**TTC17 Tetratricopeptide repeat protein 17 in Homo sapiens**

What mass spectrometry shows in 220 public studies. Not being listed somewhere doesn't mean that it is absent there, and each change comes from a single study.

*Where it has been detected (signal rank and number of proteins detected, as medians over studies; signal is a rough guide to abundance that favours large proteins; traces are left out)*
fibroblasts (Homo sapiens with Human betaherpesvirus 5)	#690 of 6900 (1 study)
lentoid bodies	#1200 of 8700 (1 study)
substantia nigra	#650 of 1600 (1 study)
D283 Med cells	#1600 of 9600 (1 study)
VL-17A cells	#1500 of 6100 (1 study)
ovary	#930 of 2300 (1 study)
OECM-1 cells	#1700 of 6700 (1 study)
colon organoids	#1300 of 3300 (1 study)
MRC-5 cells	#1800 of 5900 (1 study)
tonsil	#1100 of 2200 (1 study)
HFFF-TERT fibroblasts (Homo sapiens with Human betaherpesvirus 5)	#2000 of 7000 (2 studies, 1400 to 2600)
retinal pigment epithelium	#2100 of 7100 (1 study)
temporal lobe	#1600 of 3800 (1 study)
KBM-7 cells	#2300 of 7500 (1 study)
MRC-5 cells (Homo sapiens with Simian adenovirus Y25 with Severe acute respiratory syndrome coronavirus 2)	#2100 of 5900 (1 study)
TIG-3 cells	#2200 of 6700 (1 study)
GP2d cells	#2400 of 6700 (1 study)
oocytes	#1300 of 1900 (1 study)
HFFF2 cells (Homo sapiens with Human betaherpesvirus 5)	#2400 of 6800 (1 study)
occipital cortex	#1800 of 3800 (1 study)
HFFF2 cells	#2400 of 6700 (1 study)
heart left ventricle	#2300 of 5500 (1 study)
cancer cell lines	#2600 of 7300 (1 study)
fibroblasts (Homo sapiens with Murine respirovirus)	#2600 of 7300 (1 study)
pancreatic cancer cells	#2500 of 6300 (3 studies, 2400 to 4800)
fibroblasts	#2700 of 7300 (3 studies, 1900 to 5100)
Mast97 cells	#2900 of 8700 (1 study)
ARPE-19 cells	#2900 of 8300 (1 study)
LM2 cells	#2700 of 7400 (1 study)
JJN-3 cells	#2900 of 8400 (1 study)
MDA-MB-468 cells	#3100 of 8800 (2 studies, 1800 to 4400)
MAST109 cells	#3100 of 8700 (1 study)
KYSE-270 cells	#3000 of 8300 (1 study)
valve interstitial cells	#3000 of 7600 (1 study)
OV231 cells	#2900 of 7200 (1 study)
iPSC-derived cardioids	#2300 of 4600 (1 study)
OVCAR-3 cells	#3200 of 8700 (2 studies, 1900 to 4500)
proximal tubular epithelial cells	#2800 of 6400 (1 study)
urothelial cells (Homo sapiens with BK polyomavirus)	#3000 of 7500 (1 study)
KCNR cells	#3300 of 8700 (1 study)
HFFF-TERT fibroblasts (Homo sapiens with human cytomegalovirus)	#2700 of 5800 (1 study)
UT-7 cells	#2700 of 5900 (1 study)
PEO1 cells	#2800 of 6300 (1 study)
urothelial cells	#3100 of 7500 (1 study)
mesangial cells	#3000 of 6800 (1 study)
H4 cells	#2600 of 5100 (1 study)
SK-MEL-28 cells	#3800 of 11000 (1 study)
DLD-1 cells	#3600 of 9300 (2 studies, 2800 to 4300)
kidney tubular epithelial cells	#3600 of 9200 (1 study)
iPSC-derived astrocytes	#3100 of 6900 (2 studies, 3000 to 3200)
renal proximal tubular epithelial cells	#3300 of 7500 (1 study)
renal proximal tubular epithelial cells (Homo sapiens with BK polyomavirus)	#3300 of 7500 (1 study)
peripheral blood leukemia cells	#2900 of 5600 (1 study)
22Rv1 cells	#3300 of 7300 (1 study)
HCT-15 cells	#3000 of 5900 (2 studies, 2400 to 3500)
HFF-1 cells (Homo sapiens with Human betaherpesvirus 5)	#2800 of 5100 (1 study)
iPSC-derived myoblasts	#3000 of 5700 (1 study)
Huh7 cells (Homo sapiens with MERS coronavirus)	#3200 of 6900 (1 study)
SU.86.86 cells	#3500 of 7900 (1 study)
germinal vesicle oocytes	#3100 of 6000 (1 study)
Panc 10.05 cells	#3000 of 5500 (1 study)
NCI-H929 cells	#3700 of 8500 (1 study)
Huh7 cells (Homo sapiens with SARS coronavirus)	#3200 of 6500 (1 study)
prostate cancer cells	#3700 of 8400 (2 studies, 800 to 6600)
iPSC-derived retinal pigment epithelium	#3500 of 7600 (1 study)
embryoid bodies	#3500 of 7200 (1 study)
MEL202 R625G-DEG cells	#3600 of 7900 (1 study)
hTERT RPE-1 cells	#3600 of 7800 (2 studies, 3500 to 3800)
Mono-Mac-6 cells	#3200 of 6000 (1 study)
cultured breast cell line	#3500 of 6900 (1 study)
TT cells	#3800 of 8100 (1 study)
N/TERT-1 keratinocytes	#3500 of 6900 (1 study)
MM6 cells	#3200 of 5900 (1 study)
THP-1 macrophages (Homo sapiens with Vaccinia virus)	#3600 of 7200 (1 study)
HL-60 cells	#3200 of 5700 (1 study)
BT-20 cells	#3800 of 8100 (1 study)
1321N1 cells	#4400 of 11000 (1 study)
iPSC-derived neural cells	#3900 of 8300 (1 study)
induced pluripotent stem cells	#3900 of 7800 (9 studies, middle half 3300 to 5300)
iPSC-derived cardiomyocytes	#3500 of 6200 (3 studies, 3100 to 4600)
Huh7 cells	#3800 of 7500 (6 studies, 2600 to 5600)
Ishikawa cells	#3600 of 6800 (1 study)
KM12 cells	#3600 of 6700 (1 study)
THP-1 macrophages	#3800 of 7100 (1 study)
SK-MEL-2 cells	#3600 of 6600 (1 study)
A549 cells (Homo sapiens with Influenza A virus)	#4100 of 8600 (1 study)
mesenchymal stem cells	#3700 of 6900 (2 studies, 3100 to 4400)
2-cell embryo	#3500 of 6100 (1 study)
Hs 578T cells	#3400 of 5600 (2 studies, 3100 to 3700)
fibroblasts (Homo sapiens with human cytomegalovirus)	#3700 of 6600 (1 study)
NB1 cells	#4200 of 8300 (2 studies, 3500 to 4900)
A-498 cells	#4000 of 7400 (1 study)
foreskin fibroblasts	#3900 of 7200 (1 study)
HT-1080 cells	#4300 of 8500 (2 studies, 3700 to 4900)
induced hepatocytes	#3600 of 5900 (1 study)
OCI-AML5 cells	#3600 of 5900 (1 study)
SH-SY5Y cells	#4600 of 9400 (5 studies, 2800 to 5300)
COR-L24 cells	#4400 of 8500 (1 study)
HFF-1 cells	#4000 of 7200 (2 studies, 3700 to 4400)
A375 cells	#4100 of 7600 (2 studies, 3200 to 5100)
Calu-3 cells	#4100 of 7400 (2 studies, 3800 to 4400)
iPSC-derived cardiac cells	#3900 of 6800 (1 study)
1BR3-hTERT cells	#4100 of 7400 (1 study)
testis	#3700 of 5700 (1 study)
Caco-2 cells (Homo sapiens with Severe acute respiratory syndrome coronavirus 2)	#3800 of 6100 (2 studies, 2900 to 4600)
OVSAHO cells	#3400 of 5000 (1 study)
ME-1 cells	#3700 of 5800 (1 study)
A673 cells	#3800 of 5900 (2 studies, 3700 to 3900)
MCF7 cells	#4400 of 7800 (5 studies, 2900 to 4800)
embryonic stem cells	#4700 of 9000 (3 studies, 4700 to 5400)
Calu-3 cells (Homo sapiens with Severe acute respiratory syndrome coronavirus 2)	#4300 of 7500 (2 studies, 3800 to 4900)
MDA-MB-231 cells	#4300 of 7300 (8 studies, middle half 3400 to 4600)
EGI-1 cells	#3800 of 5800 (1 study)
EA.hy926 cells	#4500 of 7900 (2 studies, 4300 to 4600)
WM239A cells	#4300 of 7200 (1 study)
HaCaT cells (Homo sapiens with Human alphaherpesvirus 1)	#3900 of 5800 (1 study)
HepG2 cells	#4500 of 7800 (9 studies, middle half 4000 to 4600)
OCI-AML2 cells	#4000 of 6100 (1 study)
T47D cells	#4100 of 6400 (2 studies, 3900 to 4200)
pleura	#3800 of 5500 (1 study)
HMC3 cells	#4700 of 8100 (2 studies, 4100 to 5200)
pericytes (Homo sapiens with Severe acute respiratory syndrome coronavirus 2)	#4200 of 6500 (1 study)
endothelial colony forming cells	#4800 of 8300 (1 study)
GAMG cells	#4500 of 7400 (1 study)
LS180 cells	#5500 of 11000 (1 study)
TEX cells	#4300 of 6800 (1 study)
Kasumi-1 cells	#4100 of 5900 (1 study)
THP-1 cells	#4100 of 6100 (1 study)
PLB-985 cells	#4100 of 5900 (1 study)
giant cell tumor of bone cells	#4500 of 7000 (1 study)
iPSC-derived astrocytes (Homo sapiens with JC polyomavirus)	#4600 of 7600 (1 study)
pericytes (Homo sapiens with Human immunodeficiency virus 1 with Severe acute respiratory syndrome coronavirus 2)	#4300 of 6500 (1 study)
pericytes	#4300 of 6500 (1 study)
T-ALL cells	#4600 of 7500 (1 study)
U-87 MG cells	#4800 of 7900 (2 studies, 4500 to 5000)
NCI-H660 cells	#5200 of 9500 (1 study)
RKO cells	#4600 of 7200 (2 studies, 4300 to 4900)
MD55A3 cells	#4800 of 7700 (1 study)
A549 cells (Homo sapiens with Simian adenovirus Y25 with Severe acute respiratory syndrome coronavirus 2)	#4400 of 6400 (1 study)
SW1990 cells	#4600 of 7000 (1 study)
Caco-2 cells	#4600 of 7100 (2 studies, 4600 to 4700)
hESC-derived organoids	#4600 of 7200 (1 study)
DAOY cells	#4600 of 7000 (1 study)
gastric cancer cell lines	#4800 of 7500 (1 study)
Hep3B2.1-7 cells	#4500 of 6600 (1 study)
MFM223 and MDA-MB-231 cells	#4600 of 6900 (1 study)
PC-3 cells	#4800 of 7500 (3 studies, 4000 to 5100)
Jurkat cells	#5100 of 8400 (2 studies, 4300 to 5900)
Huh7 cells (Homo sapiens with Severe acute respiratory syndrome coronavirus 2)	#4900 of 7600 (1 study)
HUVEC	#5300 of 8900 (2 studies, 5000 to 5600)
HEK293T cells	#4700 of 7000 (3 studies, 1900 to 6100)
A549 cells	#5000 of 7800 (8 studies, middle half 4500 to 5400)
K029A cells	#4600 of 6600 (1 study)
induced neurons	#5100 of 8100 (2 studies, 3600 to 6600)
PANC-1 cells	#4700 of 6800 (2 studies, 4000 to 5400)
osteosarcoma cells	#4800 of 7100 (1 study)
BT-549 cells	#4800 of 7000 (1 study)
LNCaP cells	#5000 of 7600 (2 studies, 4000 to 6000)
MM.1S cells	#4800 of 7100 (2 studies, 4000 to 5700)
HT-29 cells	#5200 of 8300 (4 studies, 3700 to 6100)
cholangiocytes	#5000 of 7500 (1 study)
HCT116 cells	#5200 of 8100 (8 studies, middle half 4500 to 5400)
HEK293 Flp-In cells	#5300 of 8400 (1 study)
Flp-In T-REx 293 cells	#5300 of 8300 (1 study)
HEK293 cells	#5300 of 8200 (7 studies, 4200 to 6200)
OV81.2 cells	#5000 of 7200 (1 study)
articular chondrocytes	#5000 of 7200 (1 study)
cardiac endothelial cells	#5400 of 8400 (1 study)
PSN1 cells	#5600 of 8900 (1 study)
LPS141 cells	#5400 of 8200 (1 study)
HaCaT cells	#5500 of 8400 (3 studies, 4000 to 6000)
U2OS cells	#5800 of 9300 (2 studies, 5600 to 6000)
kidney endothelial cells	#5600 of 8500 (1 study)
SNU-C5 cells (Homo sapiens with Escherichia coli)	#5800 of 9100 (1 study)
blood outgrowth endothelial cells	#5600 of 8300 (1 study)
lung endothelial cells	#5600 of 8500 (1 study)
Merkel cell carcinoma xenograft tumor (Homo sapiens with Mus musculus)	#6400 of 11000 (1 study)
trophectoderm-like cells	#5800 of 8600 (1 study)
brain endothelial cells	#5700 of 8500 (1 study)
SNU-C5 cells	#5600 of 8000 (1 study)
aortic endothelial cells	#5800 of 8600 (1 study)
liver endothelial cells	#5900 of 8400 (1 study)
iPSC-derived macrophages	#6100 of 9100 (1 study)

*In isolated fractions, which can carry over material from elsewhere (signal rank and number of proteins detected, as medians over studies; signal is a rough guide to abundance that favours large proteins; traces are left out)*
HEK293T cells, REEP5-positive ER membrane vesicles	#810 of 3700 (1 study)
metastatic melanoma tissue, extracellular vesicles	#1100 of 6000 (1 study)
plasma cells, cell surface	#1000 of 3500 (1 study)
fibroblasts, organelles (Homo sapiens with Murine respirovirus)	#1800 of 6700 (1 study)
Huh7 cells, cytoplasm	#1700 of 5700 (1 study)
fibroblasts, organelles	#1900 of 6700 (1 study)

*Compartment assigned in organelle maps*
endoplasmic reticulum (UniProt gives cytoplasm and cell membrane)	HEK293 cells, CFBE41o- cells, A549 cells

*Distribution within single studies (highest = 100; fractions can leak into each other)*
T47D cells 100, SUM149PT cells 87, MDA-MB-157 cells 75, CAL-51 cells 73, down to HCC1419 cells 56
HCC2157 cells 100, MDA-MB-231 cells 88, MDA-MB-468 cells 78, SUM185PE cells 72, down to HCC1937 cells 44
induced pluripotent stem cells 100, HT-29 cells 83, RKO cells 57
UT-7 cells 100, Mono-Mac-6 cells 72, MM6 cells 72, HL-60 cells 72, down to SD-1 cells 10
Panc 10.05 cells 100, PANC-1 cells 47, SW1990 cells 36, AsPC-1 cells 22, down to MIA PaCa-2 cells 11
fractions of HEK293T cells: REEP5-positive ER membrane vesicles 100, whole 35, microsomes 32
fractions of HEK293T cells: SEC61b-positive ER membrane vesicles 100, microsomes 27, whole 16

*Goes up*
human 1BR3-hTERT immortalized fibroblasts | 6 Gy irradiation (48 h) vs untreated, in PBRM1 knockout cells | 1.6-fold (n=2)
primary B cells isolated from human peripheral blood and cultured | EBV infection (2 days) vs uninfected | 1.4-fold (n=3)
primary B cells isolated from human peripheral blood and cultured | EBV infection (4 days) vs uninfected | 2-fold (n=3)
primary B cells isolated from human peripheral blood and cultured | EBV infection (7 days) vs uninfected | 2.2-fold (n=3)
primary B cells isolated from human peripheral blood and cultured | EBV infection (14 days) vs uninfected | 2.1-fold (n=3)
primary B cells isolated from human peripheral blood and cultured | EBV infection (28 days) vs uninfected | 2.2-fold (n=3)
human cerebral organoids derived from stem cells | day 70 vs day 0 of differentiation | 1.8-fold (n=4)
cultured human cells | covalent PIN1 inhibitor CL41 vs DMSO | 1.7-fold (n=2)
human HCT116 cells with auxin-inducible degron-tagged UPF1 | auxin-induced UPF1 depletion (24 h) vs DMSO | 1.6-fold (n=4)
human HEK293T cells | chronic heat stress 39 °C for 4 days vs 37 °C, wild type | 2-fold (n=3)
human HEK293T cells | chronic heat stress 39 °C for 4 days vs 37 °C, Hsp90β knockout | 1.7-fold (n=3)
human HFF-1 foreskin fibroblasts | HCMV infection (72 h) vs mock, in wild-type cells | 2.1-fold (n=4)
human HFF-1 foreskin fibroblasts | HCMV infection (48 h) vs mock, in ZAP knockout cells | 2.4-fold (n=4)
human HFF-1 foreskin fibroblasts | HCMV infection (72 h) vs mock, in ZAP knockout cells | 1.7-fold (n=4)
human HMC3 microglial cells | Torin2 (24 h) vs DMSO | 1.8-fold (n=3)
human KOLF2.1J iPSCs differentiated into neurons in culture | day 28 of neuronal differentiation vs undifferentiated iPSCs | 2-fold (n=5)
human Ff-I01 iPSCs differentiated into hepatocyte-like cells in 2D culture | day 13 of differentiation vs day 0 iPSCs | 2.1-fold (n=3)
human K562 leukemia cells | CDS2 knockout vs control sgRNA | 2.3-fold (n=4)
human K562 chronic myeloid leukemia cells and their imatinib-resistant derivative ImR | imatinib-resistant ImR vs parental K562, both drug-free | 1.5-fold (n=4)
immortalized human KM155C25 skeletal muscle satellite cells | differentiation day 1 (24 h) vs proliferating myoblasts (day -1) | 1.4-fold (n=3)
human MCF10A cells | TGF-β1 (10 days) vs untreated | 1.3-fold (n=2)
human MCF-7 breast cancer cells FACS-sorted from 3D spheroids | co-culture with neural progenitor cells vs spheroids alone | 1.4-fold (n=4)
pancreatic cells differentiated in vitro from human embryonic stem cell line HUES8 | day 59 duct-like organoids vs day 13 pancreatic progenitors | 2.2-fold (n=3)
human PaTu-8902 pancreatic cancer cells | 500 nM brequinar (7 days) vs DMSO | 1.4-fold (n=3)
human PC3 prostate cancer cells vs human RWPE-1 benign prostate epithelial cells | PC3 prostate cancer cells vs benign RWPE-1 cells, both in MEM | 1.7-fold (n=3)

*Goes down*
human A549 cells | PR8 wild-type influenza A virus infection vs mock | 2.4-fold (n=6)
human A549 cells | PR8 virus with NS1 F103/M106 infection vs mock | 1.8-fold (n=6)
human Calu-3 cells | SARS-CoV-2 infection (24 h) vs mock | 1.3-fold (n=3)
10-week cortical organoids differentiated from human induced pluripotent stem cells vs human induced pluripotent stem cells (UCLiOO017-A-1 line) | cortical organoids (IDMA medium) vs undifferentiated iPSCs | quantified only in iPSC (n=3)
cultured human cells (FamC set) | Torin vs DMSO | 1.4-fold (n=4)
FACS-sorted erythroid cells from in vitro differentiation of human CD34+ hematopoietic stem and progenitor cells | late basophilic stage vs proerythroblast/early basophilic stage | 2-fold (n=4)
human GSC456 glioblastoma stem cells | YRDC knockdown vs control knockdown, both in high threonine medium | 1.3-fold (n=4)
crude chromatin fraction of human HEK293 cells | heat shock vs control | 1.8-fold (n=3)
human HEK cells with inducible His-tagged AFG3L2 | doxycycline-induced AFG3L2 E408Q vs uninduced (DMSO) | 1.5-fold (n=5)
human HT-1080 cells | PSTK knockout vs wild type | 1.8-fold (n=5)
human HT-1080 cells | PSTK knockout vs wild type, both treated with BSO | quantified only in wild type + BSO (n=5)
human Huh7.5 hepatoma cells transduced with lentivirus | Zika virus infection vs mock, in empty-vector control cells | 10-fold (n=4)
human Huh7.5 hepatoma cells transduced with lentivirus | dengue virus 2 infection vs mock, in empty-vector control cells | 3.5-fold (n=5)
H9 human embryonic stem cells differentiating into induced neurons by NGN2 induction | day 12 vs day 0 of neuronal differentiation | 1.3-fold (n=2)
human iPSC-derived cardiomyocytes | day 60 vs day 5 of maturation, cTnC D65A mutant | 4.1-fold (n=3)
human induced pluripotent stem cell-derived retinal pigment epithelium monolayers | 48 h after enzymatic dissociation vs undissociated monolayer | 1.5-fold (n=3)
human SW1222 colorectal cancer cells | hypoxia vs normoxia, both at pH 6.4 | 1.9-fold (n=3)
human THP-1 cells | Semliki Forest virus infection vs mock | 3-fold (n=4)

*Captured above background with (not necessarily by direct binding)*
streptavidin pull-downs from human 16HBE bronchial epithelial cells | CAR-BirA BioID vs control construct | quantified only in CAR-BirA (n=4)
anti-HA pull-downs from human A549 cells constitutively expressing HA-tagged proteins | HA-calnexin pull-down vs HA tag alone, mock-infected | quantified only in CNX mock (n=4)
streptavidin pull-downs of biotinylated proteins from human HEK293T cells transiently expressing APEX2 fusion proteins | GPER1-APEX2 proximity labelling vs APEX2-NES control | 27-fold (n=3)
streptavidin pull-downs of biotinylated proteins from human HEK293T cells transiently expressing APEX2 fusion proteins | GPER1-APEX2 with estradiol vs APEX2-NES control | 25-fold (n=3)
anti-myc pull-downs from human HEK293T cells | EMC1-myc (Bpa variants) pull-down vs empty vector control | 5-fold (n=4)
streptavidin pull-downs from ER membrane fractions of human HEK293T cells treated with oleic acid | TurboID-TMEM120A vs TurboID-NES | 4.9-fold (n=3)
streptavidin pull-downs from human RCC4 clear cell renal carcinoma cells expressing TurboID fusions | HILPDA-TurboID pull-down vs NES-TurboID pull-down | quantified only in HILPDA bait (n=2)

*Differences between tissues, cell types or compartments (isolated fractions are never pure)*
extracellular vesicles from human MDA-MB-231 breast cancer cells | MoVes vs small EVs | 2.3-fold higher (n=3)
Homo sapiens | RKO cells vs iPSCs | 1.7-fold lower (n=3)